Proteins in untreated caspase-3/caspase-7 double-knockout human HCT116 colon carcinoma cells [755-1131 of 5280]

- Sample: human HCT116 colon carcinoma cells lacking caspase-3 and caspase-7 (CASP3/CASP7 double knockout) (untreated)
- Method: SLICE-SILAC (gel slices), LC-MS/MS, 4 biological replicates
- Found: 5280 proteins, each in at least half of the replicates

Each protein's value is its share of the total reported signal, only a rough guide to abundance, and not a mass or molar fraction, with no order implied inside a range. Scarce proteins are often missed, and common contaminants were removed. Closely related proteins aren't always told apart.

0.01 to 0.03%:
- A0A1W2PNV4, Actin-related protein 2/3 complex subunit 1A
- ABCF3, ATP-binding cassette sub-family F member 3 [Q9NUQ8]
- ACAD9, Complex I assembly factor ACAD9, mitochondrial [Q9H845]
- ACADM, Medium-chain specific acyl-CoA dehydrogenase, mitochondrial [P11310]
- ACADVL, Very long-chain specific acyl-CoA dehydrogenase, mitochondrial [P49748]
- ACAT2, Acetyl-CoA acetyltransferase, cytosolic [Q9BWD1]
- ACO1, Cytoplasmic aconitate hydratase [P21399]
- ACO2, Aconitate hydratase, mitochondrial [Q99798]
- ACP1, Low molecular weight phosphotyrosine protein phosphatase [P24666]
- ACSL3, Fatty acid CoA ligase Acsl3 [O95573]
- ACTR1A, Alpha-centractin [P61163]
- ADSL, Adenylosuccinate lyase [P30566]
- ADSS2, Adenylosuccinate synthetase isozyme 2 [P30520]
- AGL, Glycogen debranching enzyme [P35573]
- AIFM1, Apoptosis-inducing factor 1, mitochondrial [O95831]
- AK2, Adenylate kinase 2, mitochondrial [P54819]
- AK4, Adenylate kinase 4, mitochondrial [P27144]
- AKR1B1, Aldo-keto reductase family 1 member B1 [P15121]
- ALDH1B1, Aldehyde dehydrogenase X, mitochondrial [P30837]
- ALDH9A1, 4-trimethylaminobutyraldehyde dehydrogenase [P49189]
- ANP32B, Acidic leucine-rich nuclear phosphoprotein 32 family member B [Q92688]
- ANXA7, Annexin A7 [P20073]
- AP1G1, AP-1 complex subunit gamma-1 [O43747]
- AP2A1, AP-2 complex subunit alpha-1 [O95782]
- AP2M1, AP-2 complex subunit mu [Q96CW1]
- AP3B1, AP-3 complex subunit beta-1 [O00203]
- AP3D1, AP-3 complex subunit delta-1 [O14617]
- APMAP, Adipocyte plasma membrane-associated protein [Q9HDC9]
- ARPC3, Actin-related protein 2/3 complex subunit 3 [O15145]
- ATAD3A, ATPase family AAA domain-containing protein 3A [Q9NVI7]
- ATP1B3, Sodium/potassium-transporting ATPase subunit beta-3 [P54709]
- ATP6V1B2, V-type proton ATPase subunit B, brain isoform [P21281]
- ATXN10, Ataxin-10 [Q9UBB4]
- ATXN2L, Ataxin-2-like protein [Q8WWM7]
- B4DLN1, Mitochondrial dicarboxylate carrier
- BAG2, BAG family molecular chaperone regulator 2 [O95816]
- BAG6, Large proline-rich protein BAG6 [P46379]
- BAZ1B, Tyrosine-protein kinase BAZ1B [Q9UIG0]
- BCAP31, B-cell receptor-associated protein 31 [P51572]
- BCCIP, BRCA2 and CDKN1A-interacting protein [Q9P287]
- BCLAF1, Bcl-2-associated transcription factor 1 [Q9NYF8]
- BMS1, Ribosome biogenesis protein BMS1 homolog [Q14692]
- BOP1, Ribosome biogenesis protein BOP1 [Q14137]
- BRIX1, Ribosome biogenesis protein BRX1 homolog [Q8TDN6]
- BTF3, Transcription factor BTF3 [P20290]
- CALD1, Caldesmon 1 [E9PGZ1]
- CAPZA2, F-actin-capping protein subunit alpha-2 [P47755]
- CAT, Catalase [P04040]
- CBX1, Chromobox protein homolog 1 [P83916]
- CCDC47, PAT complex subunit CCDC47 [Q96A33]
- CCDC6, Coiled-coil domain-containing protein 6 [Q16204]
- CD9, CD9 antigen [P21926]
- CDC5L, Cell division cycle 5-like protein [Q99459]
- CHCHD3, MICOS complex subunit MIC19 [Q9NX63]
- CLIC4, Chloride intracellular channel protein 4 [Q9Y696]
- CLTA, Clathrin light chain A [P09496]
- CMBL, Carboxymethylenebutenolidase homolog [Q96DG6]
- CNBP, CCHC-type zinc finger nucleic acid binding protein [P62633]
- CNN2, Calponin-2 [Q99439]
- CNOT1, CCR4-NOT transcription complex subunit 1 [A5YKK6]
- CNP, 2',3'-cyclic-nucleotide 3'-phosphodiesterase [P09543]
- CNPY2, Protein canopy homolog 2 [Q9Y2B0]
- COLGALT1, Procollagen galactosyltransferase 1 [Q8NBJ5]
- COPZ1, Coatomer subunit zeta-1 [P61923]
- CORO1B, Coronin-1B [Q9BR76]
- COX5A, Cytochrome c oxidase subunit 5A, mitochondrial [P20674]
- COX5B, Cytochrome c oxidase subunit 5B, mitochondrial [P10606]
- CPNE1, Copine-1 [Q99829]
- CPSF6, Cleavage and polyadenylation specificity factor subunit 6 [Q16630]
- CRYZ, Quinone oxidoreductase [Q08257]
- CSNK2A2, Casein kinase II subunit alpha' [P19784]
- CTBP1, C-terminal-binding protein 1 [Q13363]
- CUL1, Cullin-1 [Q13616]
- CUL3, Cullin-3 [Q13618]
- CYC1, Cytochrome c1, heme protein, mitochondrial [P08574]
- CYFIP1, Cytoplasmic FMR1-interacting protein 1 [Q7L576]
- DAP3, Small ribosomal subunit protein mS29 [P51398]
- DAZAP1, DAZ-associated protein 1 [Q96EP5]
- DCTN1, Dynactin subunit 1 [Q14203]
- DCTN2, Dynactin subunit 2 [Q13561]
- DCTPP1, dCTP pyrophosphatase 1 [Q9H773]
- DCXR, L-xylulose reductase [Q7Z4W1]
- DDX24, ATP-dependent RNA helicase DDX24 [Q9GZR7]
- DECR1, 2,4-dienoyl-CoA reductase [(3E)-enoyl-CoA-producing], mitochondrial [Q16698]
- DEK, Protein DEK [P35659]
- DHCR7, 7-dehydrocholesterol reductase [Q9UBM7]
- DIAPH1, Protein diaphanous homolog 1 [O60610]
- DIS3, Exosome complex exonuclease RRP44 [Q9Y2L1]
- DLST, Dihydrolipoyllysine-residue succinyltransferase component of 2-oxoglutarate dehydrogenase complex, mitochondrial [P36957]
- DNAJB11, DnaJ homolog subfamily B member 11 [Q9UBS4]
- DNAJC7, DnaJ homolog subfamily C member 7 [Q99615]
- DNAJC8, DnaJ homolog subfamily C member 8 [O75937]
- DNM2, Dynamin-2 [P50570]
- DRG1, Developmentally-regulated GTP-binding protein 1 [Q9Y295]
- DTYMK, Thymidylate kinase [P23919]
- DUT, Deoxyuridine 5'-triphosphate nucleotidohydrolase, mitochondrial [P33316]
- DYNC1LI1, Cytoplasmic dynein 1 light intermediate chain 1 [Q9Y6G9]
- DYNLL1, Dynein light chain 1, cytoplasmic [P63167]
- EBNA1BP2, Probable rRNA-processing protein EBP2 [Q99848]
- ECHS1, Enoyl-CoA hydratase, mitochondrial [P30084]
- ECPAS, Proteasome adapter and scaffold protein ECM29 [Q5VYK3]
- EDC4, Enhancer of mRNA-decapping protein 4 [Q6P2E9]
- EDF1, Endothelial differentiation-related factor 1 [O60869]
- EEF1E1, Eukaryotic translation elongation factor 1 epsilon-1 [O43324]
- EFHD2, EF-hand domain-containing protein D2 [Q96C19]
- EHD1, EH domain-containing protein 1 [Q9H4M9]
- EHD4, EH domain-containing protein 4 [Q9H223]
- EIF2AK2, Interferon-induced, double-stranded RNA-activated protein kinase [P19525]
- EIF3H, Eukaryotic translation initiation factor 3 subunit H [O15372]
- EIF3J, Eukaryotic translation initiation factor 3 subunit J [O75822]
- EIF3K, Eukaryotic translation initiation factor 3 subunit K [Q9UBQ5]
- EIF4A2, Eukaryotic initiation factor 4A-II [Q14240]
- EIF4E, Eukaryotic translation initiation factor 4E [P06730]
- ELOB, Elongin-B [Q15370]
- ELOC, Elongin-C [Q15369]
- ELP1, Elongator complex protein 1 [O95163]
- EMD, Emerin [P50402]
- EMG1, Ribosomal RNA small subunit methyltransferase NEP1 [Q92979]
- ENO2, Gamma-enolase [P09104]
- EPB41L2, Band 4.1-like protein 2 [O43491]
- EPHA2, Ephrin type-A receptor 2 [P29317]
- EPHX1, Epoxide hydrolase 1 [P07099]
- EPS8L2, Epidermal growth factor receptor kinase substrate 8-like protein 2 [Q9H6S3]
- ERP44, Endoplasmic reticulum resident protein 44 [Q9BS26]
- ESD, S-formylglutathione hydrolase [P10768]
- EWSR1, RNA-binding protein EWS [Q01844]
- FAM120A, Constitutive coactivator of PPAR-gamma-like protein 1 [Q9NZB2]
- FAM3C, Protein FAM3C [Q92520]
- FDXR, NADPH:adrenodoxin oxidoreductase, mitochondrial [P22570]
- FLII, Protein flightless-1 homolog [Q13045]
- FTSJ3, pre-rRNA 2'-O-ribose RNA methyltransferase FTSJ3 [Q8IY81]
- FUBP3, Far upstream element-binding protein 3 [Q96I24]
- G3BP2, Ras GTPase-activating protein-binding protein 2 [Q9UN86]
- GDI1, Rab GDP dissociation inhibitor alpha [P31150]
- GLG1, Golgi apparatus protein 1 [Q92896]
- GLOD4, Glyoxalase domain-containing protein 4 [Q9HC38]
- GLRX3, Glutaredoxin-3 [O76003]
- GOLGB1, Golgin subfamily B member 1 [Q14789]
- GPD2, Glycerol-3-phosphate dehydrogenase, mitochondrial [P43304]
- GRB2, Growth factor receptor-bound protein 2 [P62993]
- GRHPR, Glyoxylate reductase/hydroxypyruvate reductase [Q9UBQ7]
- GRPEL1, GrpE protein homolog 1, mitochondrial [Q9HAV7]
- GRSF1, G-rich sequence factor 1 [Q12849]
- GRWD1, Glutamate-rich WD repeat-containing protein 1 [Q9BQ67]
- GSS, Glutathione synthetase [P48637]
- GTF2F2, General transcription factor IIF subunit 2 [P13984]
- H2BC21/H2BC3/H2BC17/…, Histone H2B type 2-E [Q16778]
- HAT1, Histone acetyltransferase type B catalytic subunit [O14929]
- HDAC2, Histone deacetylase 2 [Q92769]
- HECTD1, E3 ubiquitin-protein ligase HECTD1 [Q9ULT8]
- HINT1, Adenosine 5'-monophosphoramidase HINT1 [P49773]
- HK1, Hexokinase-1 [P19367]
- HMGA1, High mobility group protein HMG-I/HMG-Y [P17096]
- HNRNPUL1, Heterogeneous nuclear ribonucleoprotein U-like protein 1 [Q9BUJ2]
- HNRNPUL2, Heterogeneous nuclear ribonucleoprotein U-like protein 2 [Q1KMD3]
- HPRT1, Hypoxanthine-guanine phosphoribosyltransferase [P00492]
- HSD17B12, Very-long-chain 3-oxoacyl-CoA reductase [Q53GQ0]
- IARS2, Isoleucine--tRNA ligase, mitochondrial [Q9NSE4]
- IDH2, Isocitrate dehydrogenase [NADP], mitochondrial [P48735]
- IDI1, Isopentenyl-diphosphate Delta-isomerase 1 [Q13907]
- IGF2BP2, Insulin-like growth factor 2 mRNA-binding protein 2 [Q9Y6M1]
- IGF2R, Cation-independent mannose-6-phosphate receptor [P11717]
- IPO9, Importin-9 [Q96P70]
- KLC1, Kinesin light chain 1 [Q07866]
- KPNA1, Importin subunit alpha-5 [P52294]
- KPNA3, Importin subunit alpha-4 [O00505]
- LAMP1, Lysosome-associated membrane glycoprotein 1 [P11279]
- LGALS3, Galectin-3 [P17931]
- LPCAT1, Lysophosphatidylcholine acyltransferase 1 [Q8NF37]
- LRBA, Lipopolysaccharide-responsive and beige-like anchor protein [P50851]
- LUC7L3, Luc7-like protein 3 [O95232]
- LYAR, Cell growth-regulating nucleolar protein [Q9NX58]
- MAGOHB, Protein mago nashi homolog 2 [Q96A72]
- MANF, Mesencephalic astrocyte-derived neurotrophic factor [P55145]
- MAP2K2, Dual specificity mitogen-activated protein kinase kinase 2 [P36507]
- MAPK1, Mitogen-activated protein kinase 1 [P28482]
- MAT2B, Methionine adenosyltransferase 2 subunit beta [Q9NZL9]
- ME1, NADP-dependent malic enzyme [P48163]
- ME2, NAD-dependent malic enzyme, mitochondrial [P23368]
- MISP, Mitotic interactor and substrate of PLK1 [Q8IVT2]
- MPST, 3-mercaptopyruvate sulfurtransferase [P25325]
- MRPS22, Small ribosomal subunit protein mS22 [P82650]
- MRPS27, Small ribosomal subunit protein mS27 [Q92552]
- MRTO4, mRNA turnover protein 4 homolog [Q9UKD2]
- MTHFD2, Bifunctional methylenetetrahydrofolate dehydrogenase/cyclohydrolase, mitochondrial [P13995]
- MTREX, Exosome RNA helicase MTR4 [P42285]
- MVD, Diphosphomevalonate decarboxylase [P53602]
- MYH10, Myosin-10 [P35580]
- NAA50, N-alpha-acetyltransferase 50 [Q9GZZ1]
- NCAPD2, Condensin complex subunit 1 [Q15021]
- NCBP1, Nuclear cap-binding protein subunit 1 [Q09161]
- NCLN, BOS complex subunit NCLN [Q969V3]
- NDUFA4, Cytochrome c oxidase subunit NDUFA4 [O00483]
- NDUFA9, NADH dehydrogenase [ubiquinone] 1 alpha subcomplex subunit 9, mitochondrial [Q16795]
- NDUFS3, NADH dehydrogenase [ubiquinone] iron-sulfur protein 3, mitochondrial [O75489]
- NDUFV1, NADH dehydrogenase [ubiquinone] flavoprotein 1, mitochondrial [P49821]
- NHERF1, Na(+)/H(+) exchange regulatory cofactor NHE-RF1 [O14745]
- NIBAN2, Protein Niban 2 [Q96TA1]
- NIFK, MKI67 FHA domain-interacting nucleolar phosphoprotein [Q9BYG3]
- NIP7, 60S ribosome subunit biogenesis protein NIP7 homolog [Q9Y221]
- NLN, Neurolysin, mitochondrial [Q9BYT8]
- NOC2L, Nucleolar complex protein 2 homolog [Q9Y3T9]
- NOMO1, BOS complex subunit NOMO1 [Q15155]
- NOSIP, Nitric oxide synthase-interacting protein [Q9Y314]
- NPLOC4, Nuclear protein localization protein 4 homolog [Q8TAT6]
- NQO1, NAD(P)H dehydrogenase [quinone] 1 [P15559]
- NRDC, Nardilysin [O43847]
- NSFL1C, NSFL1 cofactor p47 [Q9UNZ2]
- NT5C2, Cytosolic purine 5'-nucleotidase [P49902]
- NT5DC1, 5'-nucleotidase domain-containing protein 1 [Q5TFE4]
- NUDCD1, NudC domain-containing protein 1 [Q96RS6]
- NUDT21, Cleavage and polyadenylation specificity factor subunit 5 [O43809]
- NUDT5, ADP-sugar pyrophosphatase [Q9UKK9]
- NUP107, Nuclear pore complex protein Nup107 [P57740]
- NUP133, Nuclear pore complex protein Nup133 [Q8WUM0]
- NUP160, Nuclear pore complex protein Nup160 [Q12769]
- NUP205, Nuclear pore complex protein Nup205 [Q92621]
- NUP210, Nuclear pore membrane glycoprotein 210 [Q8TEM1]
- NUP98, Nuclear pore complex protein Nup98-Nup96 [P52948]
- NUTF2, Nuclear transport factor 2 [P61970]
- NXN, Nucleoredoxin [Q6DKJ4]
- OCIAD1, OCIA domain-containing protein 1 [Q9NX40]
- OGA, Protein O-GlcNAcase [O60502]
- OGDH, 2-oxoglutarate dehydrogenase complex component E1 [Q02218]
- OSBP, Oxysterol-binding protein 1 [P22059]
- OTUB1, Ubiquitin thioesterase OTUB1 [Q96FW1]
- PACSIN2, Protein kinase C and casein kinase substrate in neurons protein 2 [Q9UNF0]
- PAFAH1B1, Platelet-activating factor acetylhydrolase IB subunit beta [P43034]
- PAFAH1B3, Platelet-activating factor acetylhydrolase IB subunit alpha1 [Q15102]
- PAIP1, Polyadenylate-binding protein-interacting protein 1 [Q9H074]
- PDAP1, 28 kDa heat- and acid-stable phosphoprotein [Q13442]
- PDCD6, Programmed cell death protein 6 [O75340]
- PDE12, 2',5'-phosphodiesterase 12 [Q6L8Q7]
- PDHA1, Pyruvate dehydrogenase E1 component subunit alpha, somatic form, mitochondrial [P08559]
- PDHB, Pyruvate dehydrogenase E1 component subunit beta, mitochondrial [P11177]
- PDLIM1, PDZ and LIM domain protein 1 [O00151]
- PDS5A, Sister chromatid cohesion protein PDS5 homolog A [Q29RF7]
- PEPD, Xaa-Pro dipeptidase [P12955]
- PES1, Pescadillo homolog [O00541]
- PLOD1, Procollagen-lysine,2-oxoglutarate 5-dioxygenase 1 [Q02809]
- PNN, Pinin [Q9H307]
- PNP, Purine nucleoside phosphorylase [P00491]
- POLR2B, DNA-directed RNA polymerase II subunit RPB2 [P30876]
- POLR2H, DNA-directed RNA polymerases I, II, and III subunit RPABC3 [P52434]
- PPIH, Peptidyl-prolyl cis-trans isomerase H [O43447]
- PPL, Periplakin [O60437]
- PPME1, Protein phosphatase methylesterase 1 [Q9Y570]
- PPP1CB, Serine/threonine-protein phosphatase PP1-beta catalytic subunit [P62140]
- PPP2R2A, Serine/threonine-protein phosphatase 2A 55 kDa regulatory subunit B alpha isoform [P63151]
- PPP3CA, Protein phosphatase 3 catalytic subunit alpha [Q08209]
- PPP5C, Serine/threonine-protein phosphatase 5 [P53041]
- PRKAR1A, cAMP-dependent protein kinase type I-alpha regulatory subunit [P10644]
- PRPF40A, Pre-mRNA-processing factor 40 homolog A [O75400]
- PRPF6, Pre-mRNA-processing factor 6 [O94906]
- PRPS2, Ribose-phosphate pyrophosphokinase 2 [P11908]
- PSIP1, PC4 and SFRS1-interacting protein [O75475]
- PSMA2, Proteasome subunit alpha type-2 [P25787]
- PSMB3, Proteasome subunit beta type-3 [P49720]
- PSMB7, Proteasome subunit beta type-7 [Q99436]
- PSMD4, 26S proteasome non-ATPase regulatory subunit 4 [P55036]
- PSMD5, 26S proteasome non-ATPase regulatory subunit 5 [Q16401]
- PSMD7, 26S proteasome non-ATPase regulatory subunit 7 [P51665]
- PTMS, Parathymosin [P20962]
- PTPN11, Tyrosine-protein phosphatase non-receptor type 11 [Q06124]
- RAB1B, Ras-related protein Rab-1B [Q9H0U4]
- RALY, RNA-binding protein Raly [Q9UKM9]
- RAP1A, Ras-related protein Rap-1A [P62834]
- RBM25, RNA-binding protein 25 [P49756]
- RBM28, RNA-binding protein 28 [Q9NW13]
- RBM4, RNA-binding protein 4 [Q9BWF3]
- RFC4, Replication factor C subunit 4 [P35249]
- RNPEP, Aminopeptidase B [Q9H4A4]
- RPF2, Ribosome production factor 2 homolog [Q9H7B2]
- RPL36AL/RPL36A, Ribosomal protein eL42-like [Q969Q0]
- RPL37A, Large ribosomal subunit protein eL43 [P61513]
- RPS15, Small ribosomal subunit protein uS19 [P62841]
- RPS21, Small ribosomal subunit protein eS21 [P63220]
- RPS28, Small ribosomal subunit protein eS28 [P62857]
- RRM2, Ribonucleoside-diphosphate reductase subunit M2 [P31350]
- RRP12, RRP12-like protein [Q5JTH9]
- RRP9, U3 small nucleolar RNA-interacting protein 2 [O43818]
- RTRAF, RNA transcription, translation and transport factor protein [Q9Y224]
- S100A4, Protein S100-A4 [P26447]
- SAR1A, Small COPII coat GTPase SAR1A [Q9NR31]
- SART3, Spliceosome associated factor 3, U4/U6 recycling protein [Q15020]
- SCD, Stearoyl-CoA desaturase [O00767]
- SDHB, Succinate dehydrogenase [ubiquinone] iron-sulfur subunit, mitochondrial [P21912]
- SEC22B, Vesicle-trafficking protein SEC22b [O75396]
- SEC23B, Protein transport protein Sec23B [Q15437]
- SEC23IP, SEC23-interacting protein [Q9Y6Y8]
- SEC31A, Protein transport protein Sec31A [O94979]
- SEC61B, Protein transport protein Sec61 subunit beta [P60468]
- SERPINB1, Leukocyte elastase inhibitor [P30740]
- SERPINB5, Serpin B5 [P36952]
- SERPINB6, Serpin B6 [P35237]
- SF1, Splicing factor 1 [Q15637]
- SF3B6, Splicing factor 3B subunit 6 [Q9Y3B4]
- SGPL1, Sphingosine-1-phosphate lyase 1 [O95470]
- SH3BGRL3, SH3 domain-binding glutamic acid-rich-like protein 3 [Q9H299]
- SHMT1, Serine hydroxymethyltransferase, cytosolic [P34896]
- SHTN1, Shootin-1 [A0MZ66]
- SLC16A3, Monocarboxylate transporter 4 [O15427]
- SLC1A5, Neutral amino acid transporter B(0) [Q15758]
- SLC25A13, Electrogenic aspartate/glutamate antiporter SLC25A13, mitochondrial [Q9UJS0]
- SLC25A24, Mitochondrial adenyl nucleotide antiporter SLC25A24 [Q6NUK1]
- SLC2A1, Solute carrier family 2, facilitated glucose transporter member 1 [P11166]
- SLC7A5, Large neutral amino acids transporter small subunit 1 [Q01650]
- SLIRP, SRA stem-loop-interacting RNA-binding protein, mitochondrial [Q9GZT3]
- SMC2, Structural maintenance of chromosomes protein 2 [O95347]
- SMC3, Structural maintenance of chromosomes protein 3 [Q9UQE7]
- SMC4, Structural maintenance of chromosomes protein 4 [Q9NTJ3]
- SMS, Spermine synthase [P52788]
- SMU1, WD40 repeat-containing protein SMU1 [Q2TAY7]
- SNRPA, U1 small nuclear ribonucleoprotein A [P09012]
- SNRPA1, U2 small nuclear ribonucleoprotein A' [P09661]
- SNU13, NHP2-like protein 1 [P55769]
- SNX3, Sorting nexin-3 [O60493]
- SOD2, Superoxide dismutase [Mn], mitochondrial [P04179]
- SPR, Sepiapterin reductase [P35270]
- SRP54, Signal recognition particle subunit SRP54 [P61011]
- SRP9, Signal recognition particle 9 kDa protein [P49458]
- SRPRB, Signal recognition particle receptor subunit beta [Q9Y5M8]
- SRSF10, Serine/arginine-rich splicing factor 10 [O75494]
- SSR4, Translocon-associated protein subunit delta [P51571]
- STAT1, Signal transducer and activator of transcription 1-alpha/beta [P42224]
- STAU1, Double-stranded RNA-binding protein Staufen homolog 1 [O95793]
- STT3A, Dolichyl-diphosphooligosaccharide--protein glycosyltransferase subunit STT3A [P46977]
- SUCLA2, Succinate--CoA ligase [ADP-forming] subunit beta, mitochondrial [Q9P2R7]
- SUCLG2, Succinate--CoA ligase [GDP-forming] subunit beta, mitochondrial [Q96I99]
- SUPT5H, Transcription elongation factor SPT5 [O00267]
- SYMPK, Symplekin [Q92797]
- TAF15, TATA-binding protein-associated factor 2N [Q92804]
- TBCD, Tubulin-specific chaperone D [Q9BTW9]
- TBL3, Transducin beta-like protein 3 [Q12788]
- TCERG1, Transcription elongation regulator 1 [O14776]
- TES, Testin [Q9UGI8]
- TFG, Protein TFG [Q92734]
- THOP1, Thimet oligopeptidase [P52888]
- TIMM44, Mitochondrial import inner membrane translocase subunit TIM44 [O43615]
- TJP1, Tight junction protein 1 [Q07157]
- TMED9, Transmembrane emp24 domain-containing protein 9 [Q9BVK6]
- TMX1, Thioredoxin-related transmembrane protein 1 [Q9H3N1]
- TOMM22, Mitochondrial import receptor subunit TOM22 homolog [Q9NS69]
- TOP2A, DNA topoisomerase 2-alpha [P11388]
- TRIM72, Tripartite motif-containing protein 72 [Q6ZMU5]
- TRIP12, E3 ubiquitin-protein ligase TRIP12 [Q14669]
- TRIP13, Pachytene checkpoint protein 2 homolog [Q15645]
- TRIP6, Thyroid receptor-interacting protein 6 [Q15654]
- TRMT10C, tRNA methyltransferase 10 homolog C [Q7L0Y3]
- TSN, Translin [Q15631]
- TWF1, Twinfilin-1 [Q12792]
- TWF2, Twinfilin-2 [Q6IBS0]
- TXNDC17, Thioredoxin domain-containing protein 17 [Q9BRA2]
- TXNL1, Thioredoxin-like protein 1 [O43396]
- TXNRD1, Thioredoxin reductase 1, cytoplasmic [Q16881]
- U2AF1, Splicing factor U2AF 35 kDa subunit [Q01081]
- U2SURP, U2 snRNP-associated SURP motif-containing protein [O15042]
- UBA6, Ubiquitin-like modifier-activating enzyme 6 [A0AVT1]
- UBE2I, SUMO-conjugating enzyme UBC9 [P63279]
- UBE2M, NEDD8-conjugating enzyme Ubc12 [P61081]
- UBE2O, (E3-independent) E2 ubiquitin-conjugating enzyme [Q9C0C9]
- UBE2V2, Ubiquitin-conjugating enzyme E2 variant 2 [Q15819]
- UBR4, E3 ubiquitin-protein ligase UBR4 [Q5T4S7]
- UHRF1, E3 ubiquitin-protein ligase UHRF1 [Q96T88]
- UMPS, Uridine 5'-monophosphate synthase [P11172]
- UNC45A, Protein unc-45 homolog A [Q9H3U1]
- UQCRFS1, Cytochrome b-c1 complex subunit Rieske, mitochondrial [P47985]
- USP14, Ubiquitin carboxyl-terminal hydrolase 14 [P54578]
- USP39, Ubiquitin carboxyl-terminal hydrolase 39 [Q53GS9]
- VPS26A, Vacuolar protein sorting-associated protein 26A [O75436]
- VSNL1, Visinin-like protein 1 [P62760]
- VTA1, Vacuolar protein sorting-associated protein VTA1 homolog [Q9NP79]
- WARS1, Tryptophan--tRNA ligase, cytoplasmic [P23381]
- WDR3, WD repeat-containing protein 3 [Q9UNX4]
- WDR36, WD repeat-containing protein 36 [Q8NI36]
- XPNPEP1, Xaa-Pro aminopeptidase 1 [Q9NQW7]
- YTHDF2, YTH domain-containing family protein 2 [Q9Y5A9]